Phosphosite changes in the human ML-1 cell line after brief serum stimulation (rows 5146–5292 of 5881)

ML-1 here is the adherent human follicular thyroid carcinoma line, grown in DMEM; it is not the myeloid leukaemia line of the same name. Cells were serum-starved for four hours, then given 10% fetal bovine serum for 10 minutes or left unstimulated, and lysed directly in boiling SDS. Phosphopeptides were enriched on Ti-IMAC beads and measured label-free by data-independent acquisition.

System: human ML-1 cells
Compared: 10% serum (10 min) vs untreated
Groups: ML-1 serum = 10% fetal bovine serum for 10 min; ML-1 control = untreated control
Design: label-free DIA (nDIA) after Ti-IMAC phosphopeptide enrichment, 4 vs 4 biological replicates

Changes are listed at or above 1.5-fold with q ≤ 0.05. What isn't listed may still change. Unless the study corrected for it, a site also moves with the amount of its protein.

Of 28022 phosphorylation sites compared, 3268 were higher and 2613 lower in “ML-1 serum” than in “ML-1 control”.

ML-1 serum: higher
LUZP1 S905 [Q86V48]  1.9x, 4/4 agree, q=0.01
HPS4 S272 [Q9NQG7]  1.9x, 4/4 agree, q=0.007
TNIK S560 [Q9UKE5]  1.9x, 4/4 agree, q=0.05
DAB2IP S895 [Q5VWQ8]  1.9x, 4/4 agree, q=0.007
MACF1 S7251 [Q9UPN3]  1.9x, 4/4 agree, q=0.0007
AHNAK S5393 [Q09666]  1.9x, 4/4 agree, q=0.002
UBAP2 S432 [Q5T6F2]  1.9x, 4/4 agree, q=0.01
MAP2 S285 [P11137]  1.9x, 4/4 agree, q=0.0001
MAP2 T290 [P11137]  1.9x, 4/4 agree, q=0.0001
ARHGEF26 S333 [Q96DR7]  1.9x, 4/4 agree, q=0.006
ANKHD1 T2323 [Q8IWZ3]  1.9x, 4/4 agree, q=0.03
WAC S266 [Q9BTA9]  1.9x, 4/4 agree, q=0.005
PRR12 S1061 [Q9ULL5]  1.9x, 4/4 agree, q=0.03
RBM27 S566 [Q9P2N5]  1.9x, 4/4 agree, q=0.003
ZNF609 S467 [O15014]  1.9x, 4/4 agree, q=0.0004
BCOR S336 [Q6W2J9]  1.9x, 4/4 agree, q=0.04
GTF2I S722 [P78347]  1.9x, 4/4 agree, q=0.01
LIMD1 S316 [Q9UGP4]  1.9x, 4/4 agree, q=0.0002
PPP1R13L S526 [Q8WUF5]  1.9x, 4/4 agree, q=0.0001
ARFGAP1 S150 [Q8N6T3]  1.9x, 4/4 agree, q=0.0008
TNRC6C S1565 [Q9HCJ0]  1.9x, 4/4 agree, q=0.02
TRAK1 S200 [Q9UPV9]  1.9x, 4/4 agree, q=0.02
NHSL2 S342 [Q5HYW2]  1.9x, 4/4 agree, q=0.0009
POM121B S281 [A6NF01]  1.9x, 4/4 agree, q=0.03
TRAF7 S61 [Q6Q0C0]  1.9x, 4/4 agree, q=0.008
AHNAK S5013 [Q09666]  1.9x, 4/4 agree, q=0.01
CDR2 S344 [Q01850]  1.9x, 4/4 agree, q=0.01
ATXN2 S642 [Q99700]  1.9x, 4/4 agree, q=0.0008
SHTN1 S101 [A0MZ66]  1.9x, 4/4 agree, q=0.02
CDC42EP3 S89 [Q9UKI2]  1.9x, 4/4 agree, q=0.005
PTPDC1 T413 [A2A3K4]  1.9x, 4/4 agree, q=0.04
SNTB2 S129 [Q13425]  1.9x, 4/4 agree, q=0.004
RAB11FIP1 T292 [Q6WKZ4]  1.9x, 4/4 agree, q=0.02
TLN1 S446 [Q9Y490]  1.9x, 4/4 agree, q=0.0007
TRIP13 S18 [Q15645]  1.9x, 4/4 agree, q=0.03
NES S891 [P48681]  1.9x, 4/4 agree, q=0.02
SMARCAL1 S151 [Q9NZC9]  1.9x, 4/4 agree, q=0.004
GAB2 T391 [Q9UQC2]  1.9x, 4/4 agree, q=0.001
HDAC4 S467 [P56524]  1.9x, 4/4 agree, q=0.0007
BTBD7 S794 [Q9P203]  1.9x, 4/4 agree, q=0.02
RBM14 S280 [Q96PK6]  1.9x, 4/4 agree, q=0.01
EP300 S285 [Q09472]  1.9x, 4/4 agree, q=0.02
TOM1L1 S321 [O75674]  1.9x, 4/4 agree, q=0.002
UCK1 S253 [Q9HA47]  1.9x, 4/4 agree, q=0.0002
CCDC88A S1417 [Q3V6T2]  1.9x, 4/4 agree, q=0.0001
ARHGAP29 S913 [Q52LW3]  1.9x, 4/4 agree, q=0.0006
NT5C2 S511 [P49902]  1.9x, 4/4 agree, q=0.002
AMFR S542 [Q9UKV5]  1.9x, 4/4 agree, q=0.007
LARP4B S398 [Q92615]  1.9x, 4/4 agree, q=0.01
NR2C2 S219 [P49116]  1.9x, 4/4 agree, q=0.02
SON S1051 [P18583]  1.9x, 4/4 agree, q=0.0005
SON S1026 [P18583]  1.9x, 4/4 agree, q=0.0005
AHNAK S3426 [Q09666]  1.9x, 4/4 agree, q=0.02
ZNF462 S1090 [Q96JM2]  1.9x, 4/4 agree, q=0.002
PXN S96 [P49023]  1.9x, 4/4 agree, q=0.0004
PPP1R13L S152 [Q8WUF5]  1.9x, 4/4 agree, q=0.002
PCNP T139 [Q8WW12]  1.9x, 4/4 agree, q=0.0001
RHPN2 T31 [Q8IUC4]  1.9x, 4/4 agree, q=0.002
TAF6 S532 [P49848]  1.9x, 4/4 agree, q=0.003
PDE4D S362 [Q08499]  1.9x, 4/4 agree, q=0.04
SIPA1L2 S1461 [Q9P2F8]  1.9x, 4/4 agree, q=6e-05
HSPB8 S57 [Q9UJY1]  1.9x, 4/4 agree, q=0.004
CRACDL T837 [Q6NV74]  1.9x, 4/4 agree, q=0.01
MPZL1 S221 [O95297]  1.9x, 4/4 agree, q=0.005
PPP1R15A S143 [O75807]  1.9x, 4/4 agree, q=0.04
STXBP4 S463 [Q6ZWJ1]  1.9x, 4/4 agree, q=4e-05
PRR12 S386 [Q9ULL5]  1.9x, 4/4 agree, q=0.001
ZNRF2 S19 [Q8NHG8]  1.9x, 4/4 agree, q=0.002
ZMYM4 T217 [Q5VZL5]  1.9x, 4/4 agree, q=0.003
MAP2 T1613 [P11137]  1.9x, 4/4 agree, q=0.001
EPS8L2 S570 [Q9H6S3]  1.9x, 4/4 agree, q=8e-05
KHNYN S291 [O15037]  1.9x, 4/4 agree, q=0.02
TOM1 S462 [O60784]  1.9x, 4/4 agree, q=0.04
CCDC6 T380 [Q16204]  1.9x, 4/4 agree, q=0.0007
NUMA1 S1840 [Q14980]  1.9x, 4/4 agree, q=0.05
AHNAK S1042 [Q09666]  1.9x, 4/4 agree, q=0.03
ARHGEF12 S1327 [Q9NZN5]  1.9x, 4/4 agree, q=0.0008
INPPL1 S1194 [O15357]  1.9x, 4/4 agree, q=0.002
NUP98 T1070 [P52948]  1.9x, 4/4 agree, q=0.002
SMG9 T491 [Q9H0W8]  1.9x, 4/4 agree, q=0.03
CIC S1405 [Q96RK0]  1.9x, 4/4 agree, q=0.04
SEC22B S137 [O75396]  1.9x, 4/4 agree, q=0.0003
CIT S1343 [O14578]  1.9x, 4/4 agree, q=0.005
MRTFA S333 [Q969V6]  1.9x, 4/4 agree, q=0.009
FLVCR1 S536 [Q9Y5Y0]  1.9x, 4/4 agree, q=0.04
NUP35 S22 [Q8NFH5]  1.9x, 4/4 agree, q=0.004
LRCH3 S352 [Q96II8]  1.9x, 4/4 agree, q=0.02
BCR S1264 [P11274]  1.9x, 4/4 agree, q=0.003
ANXA2 Y24 [P07355]  1.9x, 4/4 agree, q=0.005
SLC35E1 S398 [Q96K37]  1.9x, 4/4 agree, q=0.0004
SPECC1L S887 [Q69YQ0]  1.9x, 4/4 agree, q=0.0002
SPRED2 S168 [Q7Z698]  1.9x, 4/4 agree, q=0.008
SCAMP3 S32 [O14828]  1.9x, 4/4 agree, q=0.002
USP35 S613 [Q9P2H5]  1.9x, 4/4 agree, q=0.0005
ZNF609 S413 [O15014]  1.9x, 4/4 agree, q=0.0005
TENT2 S62 [Q6PIY7]  1.9x, 4/4 agree, q=0.03
SETD1A S1153 [O15047]  1.9x, 4/4 agree, q=0.01
TNKS1BP1 S936 [Q9C0C2]  1.9x, 4/4 agree, q=0.003
ATAD2 T1152 [Q6PL18]  1.9x, 4/4 agree, q=0.006
PDCD4 S457 [Q53EL6]  1.9x, 4/4 agree, q=0.0003
PAWR S259 [Q96IZ0]  1.9x, 4/4 agree, q=0.002
TECPR2 T726 [O15040]  1.9x, 4/4 agree, q=0.03
BCAR3 S363 [O75815]  1.9x, 4/4 agree, q=0.01
TTC28 S2108 [Q96AY4]  1.9x, 4/4 agree, q=0.002
AFDN S1448 [P55196]  1.9x, 4/4 agree, q=0.002
PHLDB2 S212 [Q86SQ0]  1.9x, 4/4 agree, q=0.0004

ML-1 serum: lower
CDK13 S437 [Q14004]  1.5x, 4/4 agree, q=0.009
LGALS1 S8 [P09382]  1.5x, 4/4 agree, q=0.01
SRRM2 S2067 and/or T2069 and/or S2071 [Q9UQ35]  1.5x, 4/4 agree, q=0.02
ITSN1 S986 [Q15811]  1.5x, 4/4 agree, q=0.03
PAK4 S267 [O96013]  1.5x, 4/4 agree, q=0.006
ORAI2 S33 [Q96SN7]  1.5x, 4/4 agree, q=0.005
KALRN T1913 [O60229]  1.5x, 4/4 agree, q=0.0007
SQSTM1 S24 [Q13501]  1.5x, 4/4 agree, q=0.007
PLEKHG3 S76 [A1L390]  1.5x, 4/4 agree, q=0.01
TMCC2 S464 [O75069]  1.5x, 4/4 agree, q=0.01
PAXX S152 [Q9BUH6]  1.5x, 4/4 agree, q=0.001
GTF2B S70 [Q00403]  1.5x, 4/4 agree, q=0.05
CTNND1 S352 [O60716]  1.5x, 4/4 agree, q=0.007
PLEKHA5 S140 [Q9HAU0]  1.5x, 4/4 agree, q=0.02
SP1 S59 [P08047]  1.5x, 4/4 agree, q=0.001
MAP7 S183 [Q14244]  1.5x, 4/4 agree, q=0.01
TNS2 S893 [Q63HR2]  1.5x, 4/4 agree, q=0.004
STMN1 S46 [P16949]  1.5x, 4/4 agree, q=0.01
NHSL2 S536 [Q5HYW2]  1.5x, 4/4 agree, q=0.002
HSPB1 S98 [P04792]  1.5x, 4/4 agree, q=0.02
TRIOBP S1955 [Q9H2D6]  1.5x, 4/4 agree, q=0.003
ATP5MF S3 [P56134]  1.5x, 4/4 agree, q=0.01
MARK2 S631 [Q7KZI7]  1.5x, 4/4 agree, q=0.009
PPP1R3E S16 [Q9H7J1]  1.5x, 4/4 agree, q=0.02
ELFN2 S668 [Q5R3F8]  1.5x, 4/4 agree, q=0.02
RBMX2 S188 [Q9Y388]  1.5x, 4/4 agree, q=0.02
BLVRA S237 [P53004]  1.5x, 4/4 agree, q=0.003
SHROOM2 S1297 [Q13796]  1.5x, 4/4 agree, q=0.04
LRBA S1261 [P50851]  1.5x, 4/4 agree, q=0.02
PCBP1 S173 [Q15365]  1.5x, 4/4 agree, q=0.007
HIVEP3 S933 [Q5T1R4]  1.5x, 4/4 agree, q=0.02
RASAL2 S830 [Q9UJF2]  1.5x, 4/4 agree, q=0.02
AHNAK S3326 [Q09666]  1.5x, 4/4 agree, q=0.03
DNAJA1 S112 [P31689]  1.5x, 4/4 agree, q=0.02
OTUD7B S100 [Q6GQQ9]  1.5x, 4/4 agree, q=0.0004
MAP1A S1172 [P78559]  1.5x, 4/4 agree, q=0.01
SMAD3 T8 [P84022]  1.5x, 4/4 agree, q=0.01
EPN1 S536 [Q9Y6I3]  1.5x, 4/4 agree, q=0.01
RALGAPA1 T754 [Q6GYQ0]  1.5x, 4/4 agree, q=0.003
TCF7L2 S177 [Q9NQB0]  1.5x, 4/4 agree, q=0.02
KRT18 S31 [P05783]  1.5x, 4/4 agree, q=0.04